**Caenorhabditis elegans eif-2bdelta – Eukaryotic Initiation Factor**

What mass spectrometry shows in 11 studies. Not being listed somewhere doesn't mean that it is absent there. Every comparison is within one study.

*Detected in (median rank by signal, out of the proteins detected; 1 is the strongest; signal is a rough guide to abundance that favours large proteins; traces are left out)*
- whole organism; no. 2400 of 5100 (3 studies, 2400 to 2700)
- young adult; no. 2500 of 5200 (2 studies, 2100 to 2900)
- whole animal; no. 2600 of 5000 (3 studies, 2400 to 2800)
- whole body; no. 2700 of 5100 (3 studies, 2200 to 3200)